**CHLRE_01g051500v5 (Uncharacterized protein), Chlamydomonas reinhardtii**

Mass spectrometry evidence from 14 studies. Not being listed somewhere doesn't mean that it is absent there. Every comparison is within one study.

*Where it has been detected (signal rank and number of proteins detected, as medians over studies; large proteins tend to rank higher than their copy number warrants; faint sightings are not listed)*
* cultured cells	no. 480 of 2600 (11 studies, middle half 310 to 910)

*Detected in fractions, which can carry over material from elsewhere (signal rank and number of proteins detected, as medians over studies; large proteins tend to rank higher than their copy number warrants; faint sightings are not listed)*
* cultured cells, thylakoids	no. 150 of 2200 (1 study)
* cultured cells, thylakoid membranes	no. 140 of 1300 (1 study)
* culture medium	no. 84 of 450 (1 study)

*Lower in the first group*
* Chlamydomonas reinhardtii CC-4349 cells grown photoautotrophically | very low CO2 (24 h) vs high CO2, in wild type | 6.8x (n=6)
* Chlamydomonas reinhardtii CC-4349 cells grown photoautotrophically | very low CO2 (24 h) vs high CO2, in CP12 deletion mutant | 4.6x (n=6)